**Helicobacter pylori selA – L-seryl-tRNA(Sec) selenium transferase**

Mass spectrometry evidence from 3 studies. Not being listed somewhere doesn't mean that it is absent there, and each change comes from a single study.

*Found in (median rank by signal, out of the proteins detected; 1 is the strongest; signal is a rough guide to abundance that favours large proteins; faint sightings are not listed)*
- cultured cells; no. 680 of 1100 (3 studies, 660 to 780)

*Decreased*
- trypsin shaving vs no trypsin, 10 min, unfixed cells, in shaving supernatant of live Helicobacter pylori strain J99 cells: 1.7-fold (n=4)
- trypsin shaving vs no trypsin, 30 min, unfixed cells, in shaving supernatant of live Helicobacter pylori strain J99 cells: 1.5-fold (n=4)